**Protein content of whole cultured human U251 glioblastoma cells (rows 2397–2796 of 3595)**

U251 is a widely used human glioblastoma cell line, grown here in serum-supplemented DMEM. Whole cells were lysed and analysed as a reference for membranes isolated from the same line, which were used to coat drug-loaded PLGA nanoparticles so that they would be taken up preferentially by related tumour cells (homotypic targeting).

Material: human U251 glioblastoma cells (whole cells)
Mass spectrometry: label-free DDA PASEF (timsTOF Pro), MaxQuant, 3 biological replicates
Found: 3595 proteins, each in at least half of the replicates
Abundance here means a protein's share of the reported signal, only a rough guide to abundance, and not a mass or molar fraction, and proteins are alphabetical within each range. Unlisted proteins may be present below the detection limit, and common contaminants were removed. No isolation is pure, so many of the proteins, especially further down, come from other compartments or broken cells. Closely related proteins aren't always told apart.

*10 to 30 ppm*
Alpha- and gamma-adaptin-binding protein p34 (AAGAB)
Angio-associated migratory cell protein (AAMP)
L-aminoadipate-semialdehyde dehydrogenase-phosphopantetheinyl transferase (AASDHPPT)
Abl interactor 1 (ABI1)
Acyl-coenzyme A thioesterase 2, mitochondrial (ACOT2/ACOT1)
Actin-related protein 10 (ACTR10)
Gamma-adducin (ADD3)
Acireductone dioxygenase (ADI1)
Adipose-secreted signaling protein (ADISSP)
Activity-dependent neuroprotector homeobox protein (ADNP)
ADP-ribosylhydrolase ARH3 (ADPRS)
Afadin (AFDN)
Glycogen debranching enzyme (AGL)
A-kinase anchor protein 13 (AKAP13)
Aflatoxin B1 aldehyde reductase member 2 (AKR7A2/AKR7L)
RAC-alpha serine/threonine-protein kinase (AKT1)
Retinaldehyde dehydrogenase 3 (ALDH1A3)
Aldehyde dehydrogenase X, mitochondrial (ALDH1B1)
Delta-1-pyrroline-5-carboxylate dehydrogenase, mitochondrial (ALDH4A1)
E3 ubiquitin-protein ligase AMFR (AMFR)
AP-1 complex subunit sigma-2 (AP1S2)
DNA dC->dU-editing enzyme APOBEC-3C (APOBEC3C)
Apolipoprotein E (APOE)
Serine/threonine-protein kinase A-Raf (ARAF/RAF1)
ADP-ribosylation factor GTPase-activating protein 3 (ARFGAP3)
Brefeldin A-inhibited guanine nucleotide-exchange protein 1 (ARFGEF1)
Rho GTPase-activating protein 18 (ARHGAP18)
Rho guanine nucleotide exchange factor 10 (ARHGEF10)
AT-rich interactive domain-containing protein 1A (ARID1A)
ADP-ribosylation factor-like protein 2-binding protein (ARL2BP)
Armadillo repeat-containing X-linked protein 3 (ARMCX3)
Armadillo-like helical domain-containing protein 3 (ARMH3)
Actin-related protein 2/3 complex subunit 5-like protein (ARPC5L)
Histone chaperone ASF1B (ASF1B/ASF1A)
Tether containing UBX domain for GLUT4 (ASPSCR1)
ATPase family AAA domain-containing protein 3B (ATAD3B)
Autophagy-related protein 9A (ATG9A)
Copper transport protein ATOX1 (ATOX1)
ATP synthase mitochondrial F1 complex assembly factor 2 (ATPAF2)
Transcriptional regulator ATRX (ATRX)
BRISC and BRCA1-A complex member 1 (BABAM1)
Apoptosis regulator BAX (BAX)
B-cell receptor-associated protein 29 (BCAP29)
2-oxoisovalerate dehydrogenase subunit alpha, mitochondrial (BCKDHA)
B-cell lymphoma/leukemia 10 (BCL10)
Dual E2 ubiquitin-conjugating enzyme/E3 ubiquitin-protein ligase BIRC6 (BIRC6)
Biogenesis of lysosome-related organelles complex 1 subunit 3 (BLOC1S3)
BCL2/adenovirus E1B 19 kDa protein-interacting protein 3 (BNIP3)
Golgi-resident adenosine 3',5'-bisphosphate 3'-phosphatase (BPNT2)
Lys-63-specific deubiquitinase BRCC36 (BRCC3)
Ribosome biogenesis protein BRX1 homolog (BRIX1)
UPF0696 protein C11orf68 (C11orf68)
Uncharacterized protein C11orf98 (C11orf98)
Peripheral plasma membrane protein CASK (CASK)
Coiled-coil and C2 domain-containing protein 1B (CC2D1B)
Coiled-coil domain-containing protein 12 (CCDC12)
Cell cycle progression protein 1 (CCPG1)
Copper chaperone for superoxide dismutase (CCS)
CD2-associated protein (CD2AP)
CD320 antigen (CD320)
Leukocyte surface antigen CD47 (CD47)
Cdc42 effector protein 3 (CDC42EP3)
Cadherin-4 (CDH4)
Centrosomal protein of 170 kDa (CEP170)
Cingulin-like protein 1 (CGNL1)
Charged multivesicular body protein 1b (CHMP1B)
Charged multivesicular body protein 3 (CHMP3)
Chromatin accessibility complex protein 1 (CHRAC1)
Probable cytosolic iron-sulfur protein assembly protein CIAO1 (CIAO1)
Cytosolic iron-sulfur assembly component 2B (CIAO2B)
CDGSH iron-sulfur domain-containing protein 2 (CISD2)
Chloride channel CLIC-like protein 1 (CLCC1)
C-type lectin domain family 2 member B (CLEC2B)
N-acylneuraminate cytidylyltransferase (CMAS)
Carboxymethylenebutenolidase homolog (CMBL)
COX assembly mitochondrial protein homolog (CMC1)
CCR4-NOT transcription complex subunit 3 (CNOT3)
CCR4-NOT transcription complex subunit 7 (CNOT7)
Protein canopy homolog 4 (CNPY4)
Cytochrome c oxidase assembly factor 4 homolog, mitochondrial (COA4)
Bifunctional coenzyme A synthase (COASY)
Collagen alpha-1(XVIII) chain (COL18A1)
Collagen alpha-2(V) chain (COL5A2)
Carnitine O-palmitoyltransferase 2, mitochondrial (CPT2)
Protein disulfide isomerase CRELD2 (CRELD2)
Casein kinase I isoform delta (CSNK1D/CSNK1E)
Cullin-3 (CUL3)
Sterol 26-hydroxylase, mitochondrial (CYP27A1)
DDB1- and CUL4-associated factor 8 (DCAF8)
Deoxycytidine kinase (DCK)
Serine/threonine-protein kinase DCLK1 (DCLK1)
dCTP pyrophosphatase 1 (DCTPP1)
Discoidin domain-containing receptor 2 (DDR2)
Probable ATP-dependent RNA helicase DDX20 (DDX20)
Probable ATP-dependent RNA helicase DDX41 (DDX41)
Deoxyribose-phosphate aldolase (DERA)
ATP-dependent RNA helicase DHX29 (DHX29)
Dynein axonemal assembly factor 5 (DNAAF5)
DnaJ homolog subfamily A member 3, mitochondrial (DNAJA3)
DnaJ homolog subfamily B member 2 (DNAJB2)
DnaJ homolog subfamily C member 10 (DNAJC10)
DNA (cytosine-5)-methyltransferase 1 (DNMT1)
Dedicator of cytokinesis protein 10 (DOCK10)
Dolichol-phosphate mannosyltransferase subunit 1 (DPM1)
Dipeptidyl peptidase 9 (DPP9)
Protein dpy-30 homolog (DPY30)
D-aminoacyl-tRNA deacylase 1 (DTD1)
Dystrobrevin alpha (DTNA/DTNB)
E3 ubiquitin-protein ligase DTX3L (DTX3L)
tRNA-dihydrouridine(20) synthase [NAD(P)+]-like (DUS2)
Translation initiation factor eIF2B subunit alpha (EIF2B1)
Translation initiation factor eIF2B subunit epsilon (EIF2B5)
Very long chain fatty acid elongase 5 (ELOVL5)
ER membrane protein complex subunit 10 (EMC10)
ER membrane protein complex subunit 4 (EMC4)
ER membrane protein complex subunit 6 (EMC6)
Endoplasmic reticulum membrane protein complex subunit 7 (EMC7)
ER membrane protein complex subunit 8 (EMC8)
Ribosomal RNA small subunit methyltransferase NEP1 (EMG1)
Enolase-phosphatase E1 (ENOPH1)
Epidermal growth factor receptor kinase substrate 8 (EPS8)
GTPase Era, mitochondrial (ERAL1)
Exocyst complex component 5 (EXOC5)
Exocyst complex component 8 (EXOC8)
Exosome complex component CSL4 (EXOSC1)
Exosome complex component RRP40 (EXOSC3)
Exosome complex component RRP45 (EXOSC9)
Fatty acid-binding protein 5 (FABP5)
Oxaloacetate tautomerase FAHD2A, mitochondrial (FAHD2A/FAHD2B)
Protein FAM114A2 (FAM114A2)
Protein FAM91A1 (FAM91A1)
Protocadherin Fat 1 (FAT1)
Squalene synthase (FDFT1)
Adrenodoxin, mitochondrial (FDX1)
Fibronectin (FN1)
Forkhead box protein K1 (FOXK1)
FUN14 domain-containing protein 2 (FUNDC2)
Gamma-aminobutyric acid receptor-associated protein-like 2 (GABARAPL2)
UDP-glucose 4-epimerase (GALE)
Transcriptional repressor p66-beta (GATAD2B)
Guanylate-binding protein 5 (GBP5)
DNA replication complex GINS protein SLD5 (GINS4)
Beta-galactosidase (GLB1)
Mannose-1-phosphate guanylyltransferase regulatory subunit alpha (GMPPA)
Guanine nucleotide-binding protein subunit beta-4 (GNB4)
Vesicle transport protein GOT1B (GOLT1B)
GPI-anchor transamidase component GPAA1 (GPAA1)
Neuronal membrane glycoprotein M6-b (GPM6B)
GPN-loop GTPase 1 (GPN1)
Glycogen synthase kinase-3 beta (GSK3B)
General transcription factor 3C polypeptide 3 (GTF3C3)
General transcription factor 3C polypeptide 5 (GTF3C5)
Beta-glucuronidase (GUSB)
Histone deacetylase 2 (HDAC2)
Hydroxymethylglutaryl-CoA synthase, cytoplasmic (HMGCS1)
Heme oxygenase 2 (HMOX2)
Homer protein homolog 3 (HOMER3)
HCLS1-binding protein 3 (HS1BP3)
Heparan sulfate 2-O-sulfotransferase 1 (HS2ST1)
Serine protease HTRA1 (HTRA1)
Huntingtin (HTT)
Isoamyl acetate-hydrolyzing esterase 1 homolog (IAH1)
Protein Red (IK)
Interleukin-18 (IL18)
Iron-sulfur cluster assembly enzyme ISCU (ISCU)
Ubiquitin-like protein ISG15 (ISG15)
Integrin alpha-4 (ITGA4)
Integrin beta-5 (ITGB5)
Integrin beta-8 (ITGB8)
Integral membrane protein 2C (ITM2C)
Inositol 1,4,5-trisphosphate-gated calcium channel ITPR3 (ITPR3)
Protein jagunal homolog 1 (JAGN1)
Jupiter microtubule associated homolog 2 (JPT2)
Lysine-specific histone demethylase 1A (KDM1A)
Uncharacterized protein KIAA2013 (KIAA2013)
Kinesin-like protein KIF1B (KIF1B)
Kinesin light chain 1 (KLC1)
Kinetochore-associated protein 1 (KNTC1)
Ragulator complex protein LAMTOR4 (LAMTOR4)
Glutathione S-transferase LANCL1 (LANCL1)
La-related protein 4 (LARP4)
La-related protein 4B (LARP4B)
La-related protein 7 (LARP7)
Ribosomal biogenesis protein LAS1L (LAS1L)
Delta(14)-sterol reductase LBR (LBR)
RNA polymerase-associated protein LEO1 (LEO1)
LIM and senescent cell antigen-like-containing domain protein 1 (LIMS1)
VIP36-like protein (LMAN2L)
Leucyl-cystinyl aminopeptidase (LNPEP)
Lysophosphatidylcholine acyltransferase 1 (LPCAT1)
Low-density lipoprotein receptor-related protein 12 (LRP12)
Leucine zipper protein 1 (LUZP1)
Tyrosine-protein kinase Lyn (LYN)
Lysozyme C (LYZ)
Leucine zipper transcription factor-like protein 1 (LZTFL1)
m-AAA protease-interacting protein 1, mitochondrial (MAIP1)
Mucosa-associated lymphoid tissue lymphoma translocation protein 1 (MALT1)
Mannosyl-oligosaccharide 1,2-alpha-mannosidase IB (MAN1A2)
E3 ubiquitin-protein ligase MARCHF5 (MARCHF5)
MARCKS-related protein (MARCKSL1)
Mapk-regulated corepressor-interacting protein 1 (MCRIP1)
Mitochondrial fission factor (MFF)
MHC class I polypeptide-related sequence A (MICA)
E3 ubiquitin-protein ligase Midline-1 (MID1)
Proliferation marker protein Ki-67 (MKI67)
Target of rapamycin complex subunit LST8 (MLST8)
Neprilysin (MME)
Protein MMP24OS (MMP24OS)
MOB-like protein phocein (MOB4)
Mannose-P-dolichol utilization defect 1 protein (MPDU1)
3-mercaptopyruvate sulfurtransferase (MPST)
Methylthioribose-1-phosphate isomerase (MRI1)
Large ribosomal subunit protein uL14m (MRPL14)
Large ribosomal subunit protein uL24m (MRPL24)
Large ribosomal subunit protein mL40 (MRPL40)
Large ribosomal subunit protein mL41 (MRPL41)
Large ribosomal subunit protein mL55 (MRPL55)
Small ribosomal subunit protein mS40 (MRPS18B)
Small ribosomal subunit protein uS2m (MRPS2)
Small ribosomal subunit protein uS5m (MRPS5)
Mitochondrial peptide methionine sulfoxide reductase (MSRA)
Metastasis-associated protein MTA3 (MTA3/MTA1)
Mitochondrial fission regulator 1-like (MTFR1L)
Metaxin-2 (MTX2)
Diphosphomevalonate decarboxylase (MVD)
Myosin light chain 1/3, skeletal muscle isoform (MYL1)
Unconventional myosin-Va (MYO5A)
Neurochondrin (NCDN)
Nuclear receptor coactivator 4 (NCOA4)
NADH dehydrogenase [ubiquinone] 1 beta subcomplex subunit 11, mitochondrial (NDUFB11)
NADH dehydrogenase [ubiquinone] 1 beta subcomplex subunit 5, mitochondrial (NDUFB5)
NADH dehydrogenase [ubiquinone] iron-sulfur protein 7, mitochondrial (NDUFS7)
E3 ubiquitin-protein ligase NEDD4 (NEDD4)
H/ACA ribonucleoprotein complex subunit 2 (NHP2)
NIF3-like protein 1 (NIF3L1)
RNA-binding protein NOB1 (NOB1)
Ribosyldihydronicotinamide dehydrogenase [quinone] (NQO2)
Glucocorticoid receptor (NR3C1)
Cytosolic purine 5'-nucleotidase (NT5C2)
5'-nucleotidase domain-containing protein 1 (NT5DC1)
ADP-ribose pyrophosphatase, mitochondrial (NUDT9)
Nucleoredoxin (NXN)
Optineurin (OPTN)
Oxysterol-binding protein-related protein 10 (OSBPL10)
Osteoclast-stimulating factor 1 (OSTF1)
Osteopetrosis-associated transmembrane protein 1 (OSTM1)
Esterase OVCA2 (OVCA2)
Proteasomal ATPase-associated factor 1 (PAAF1)
Mitochondrial import inner membrane translocase subunit TIM16 (PAM16)
4'-phosphopantetheine phosphatase (PANK4)
Bifunctional 3'-phosphoadenosine 5'-phosphosulfate synthase 1 (PAPSS1)
Protein mono-ADP-ribosyltransferase PARP4 (PARP4)
Protein mono-ADP-ribosyltransferase PARP9 (PARP9)
Protocadherin gamma-A9 (PCDHGA9/PCDHGA1/PCDHGA3/…)
Pericentriolar material 1 protein (PCM1)
Phosducin-like protein 3 (PDCL3)
Pyruvate dehydrogenase protein X component, mitochondrial (PDHX)
Pyridoxal kinase (PDXK)
Protein pelota homolog (PELO)
Peroxisomal membrane protein PEX14 (PEX14)
Peroxisomal biogenesis factor 19 (PEX19)
Phosphatidylinositol 4-kinase alpha (PI4KA)
PIH1 domain-containing protein 1 (PIH1D1)
Plexin-D1 (PLXND1)
Patatin-like phospholipase domain-containing protein 6 (PNPLA6)
Protein O-glucosyltransferase 3 (POGLUT3)
DNA polymerase epsilon subunit 4 (POLE4)
Peptidyl-prolyl cis-trans isomerase E (PPIE)
Protein phosphatase 1F (PPM1F)
Protein phosphatase 1 regulatory subunit 7 (PPP1R7)
Serine/threonine-protein phosphatase 6 regulatory subunit 1 (PPP6R1)
Palmitoyl-protein thioesterase 1 (PPT1)
Proline-rich protein PRCC (PRCC)
5'-AMP-activated protein kinase catalytic subunit alpha-1 (PRKAA1)
cAMP-dependent protein kinase catalytic subunit beta (PRKACB)
Interferon-inducible double-stranded RNA-dependent protein kinase activator A (PRKRA)
Endothelial protein C receptor (PROCR)
U4/U6 small nuclear ribonucleoprotein Prp31 (PRPF31)
Serine protease 23 (PRSS23)
Inactive serine protease 35 (PRSS35)
Proteasome assembly chaperone 1 (PSMG1)
Proteasome assembly chaperone 4 (PSMG4)
Small ribosomal subunit protein mS39 (PTCD3)
Focal adhesion kinase 1 (PTK2)
Tyrosine-protein phosphatase non-receptor type 23 (PTPN23)
Putative peptidyl-tRNA hydrolase PTRHD1 (PTRHD1)
Pseudouridylate synthase 7 homolog (PUS7)
Uncharacterized protein FLJ45252 (Q6ZSR9)
Rab3 GTPase-activating protein non-catalytic subunit (RAB3GAP2)
Ras-related protein Rab-8B (RAB8B)
Ras-related protein Rab-9A (RAB9A)
Rab-like protein 3 (RABL3)
Rab-like protein 6 (RABL6)
Ran-binding protein 9 (RANBP9)
Rap1 GTPase-GDP dissociation stimulator 1 (RAP1GDS1)
RNA-binding protein 12B (RBM12B)
Pre-mRNA-splicing factor RBM22 (RBM22)
RalBP1-associated Eps domain-containing protein 1 (REPS1)
Oligoribonuclease, mitochondrial (REXO2)
Replication factor C subunit 3 (RFC3)
Chaperone Ric-8A (RIC8A)
2-iminobutanoate/2-iminopropanoate deaminase (RIDA)
Receptor-interacting serine/threonine-protein kinase 1 (RIPK1)
Rho family-interacting cell polarization regulator 2 (RIPOR2)
E3 ubiquitin-protein ligase RNF167 (RNF167)
E3 ubiquitin-protein ligase RNF213 (RNF213)
Ribulose-phosphate 3-epimerase (RPE/RPEL1)
Ras-related protein R-Ras (RRAS)
Ras-related protein R-Ras2 (RRAS2)
Ribosomal RNA processing protein 1 homolog B (RRP1B)
Ribosome biogenesis regulatory protein homolog (RRS1)
RNA 3'-terminal phosphate cyclase (RTCA)
Protein transport protein Sec24B (SEC24B)
Splicing factor 3A subunit 2 (SF3A2)
Endophilin-B1 (SH3GLB1)
Sedoheptulokinase (SHPK)
Tricarboxylate transport protein, mitochondrial (SLC25A1)
Long-chain fatty acid transport protein 4 (SLC27A4)
SLC35A4 upstream open reading frame protein (SLC35A4)
Solute carrier family 35 member E1 (SLC35E1)
Solute carrier family 35 member F6 (SLC35F6)
Kanadaptin (SLC4A1AP)
Stromal membrane-associated protein 1 (SMAP1)
Small integral membrane protein 20 (SMIM20)
Survival of motor neuron-related-splicing factor 30 (SMNDC1)
Synaptosomal-associated protein 29 (SNAP29)
Small nuclear ribonucleoprotein G (SNRPG/SNRPGP15)
SNW domain-containing protein 1 (SNW1)
Maspardin (SPG21)
Osteopontin (SPP1)
SPRY domain-containing protein 7 (SPRYD7)
Steroid receptor RNA activator 1 (SRA1)
SRSF protein kinase 2 (SRPK2)
RNA polymerase II subunit A C-terminal domain phosphatase SSU72 (SSU72)
Cohesin subunit SA-2 (STAG2)
Serine/threonine-protein kinase 26 (STK26)
Spermatid perinuclear RNA-binding protein (STRBP)
Striatin-3 (STRN3)
Syntaxin-12 (STX12)
Syntaxin-3 (STX3)
Syntaxin-5 (STX5)
Syntaxin-6 (STX6)
SUN domain-containing protein 2 (SUN2)
Transcription elongation factor SPT4 (SUPT4H1)
Synaptic vesicle glycoprotein 2A (SV2A)
Synaptotagmin-11 (SYT11)
SUZ RNA-binding domain-containing (SZRD1)
Serine/threonine-protein kinase TAO1 (TAOK1)
Antigen peptide transporter 1 (TAP1)
Antigen peptide transporter 2 (TAP2)
TBC1 domain family member 23 (TBC1D23)
Tubulin-specific chaperone C (TBCC)
FAST kinase domain-containing protein 4 (TBRG4)
TRPM8 channel-associated factor 1 (TCAF1)
Transcription elongation factor A protein-like 5 (TCEAL5/TCEAL3/TCEAL6)
V-type proton ATPase 116 kDa subunit a 3 (TCIRG1)
Alpha-globin transcription factor CP2 (TFCP2)
tRNA (guanine(6)-N(2))-methyltransferase THUMP3 (THUMPD3)
Tight junction protein 2 (TJP2)
Transmembrane protein 115 (TMEM115)
Transmembrane protein 126A (TMEM126A)
Transmembrane and ubiquitin-like domain-containing protein 1 (TMUB1)
Tumor protein p63-regulated gene 1-like protein (TPRG1L)
Tumor necrosis factor receptor type 1-associated DEATH domain protein (TRADD)
Trafficking protein particle complex subunit 4 (TRAPPC4)
Thyroid receptor-interacting protein 11 (TRIP11)
TSC22 domain family protein 4 (TSC22D4)
Elongation factor Ts, mitochondrial (TSFM)
Pre-rRNA-processing protein TSR1 homolog (TSR1)
Thiosulfate sulfurtransferase (TST)
Tetratricopeptide repeat protein 4 (TTC4)
Tetratricopeptide repeat protein 9C (TTC9C)
Transcription termination factor 2 (TTF2)
Thioredoxin domain-containing protein 9 (TXNDC9)
Uveal autoantigen with coiled-coil domains and ankyrin repeats (UACA)
Ubiquitin-conjugating enzyme E2 R2 (UBE2R2)
Ubiquitin-conjugating enzyme E2 Z (UBE2Z)
Ubiquitin conjugation factor E4 B (UBE4B)
Ubiquitin-like protein 4A (UBL4A)
Ubiquilin-4 (UBQLN4)
E3 ubiquitin-protein ligase UBR3 (UBR3)
Nucleolar transcription factor 1 (UBTF)
UBX domain-containing protein 7 (UBXN7)
Protein unc-119 homolog B (UNC119B)
Unconventional prefoldin RPB5 interactor 1 (URI1)
Ubiquitin carboxyl-terminal hydrolase 47 (USP47)
U3 small nucleolar RNA-associated protein 15 homolog (UTP15)
Vitamin K epoxide reductase complex subunit 1-like protein 1 (VKORC1L1)
Vacuole membrane protein 1 (VMP1)
Vacuolar protein sorting-associated protein 16 homolog (VPS16)
WD repeat-containing protein 36 (WDR36)
Xaa-Pro aminopeptidase 3 (XPNPEP3)
DNA repair protein XRCC1 (XRCC1)
Protein YIF1B (YIF1B)
Transcriptional repressor protein YY1 (YY1/ZFP42/YY2)
Zinc finger CCCH domain-containing protein 18 (ZC3H18)
Zinc finger CCCH domain-containing protein 4 (ZC3H4)
Palmitoyltransferase ZDHHC5 (ZDHHC5)
Zinc finger protein-like 1 (ZFPL1)
Zinc finger protein 428 (ZNF428)